== Drosophila melanogaster RE23868p (Dmel\CG6295) ==

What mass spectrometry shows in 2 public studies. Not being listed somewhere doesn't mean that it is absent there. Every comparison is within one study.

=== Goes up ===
• heterozygous atg2 mutation vs mtDNA mutator alone [whole third instar Drosophila melanogaster larvae]: quantified only in mutator + atg2 (n=4)
• heterozygous tim14 mutation vs mtDNA mutator alone [whole third instar Drosophila melanogaster larvae]: quantified only in mutator + tim14 (n=4)

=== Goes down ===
• P. entomophila infection (6 h) vs uninfected [dissected guts of adult male Drosophila melanogaster]: 3.6× (n=5)
• P. entomophila infection (16 h) vs uninfected [dissected guts of adult male Drosophila melanogaster]: quantified only in male uninfected (n=5)
• POLγ exonuclease-deficient mtDNA mutator vs tamas wild-type control [whole third instar Drosophila melanogaster larvae]: quantified only in tamas control (n=4)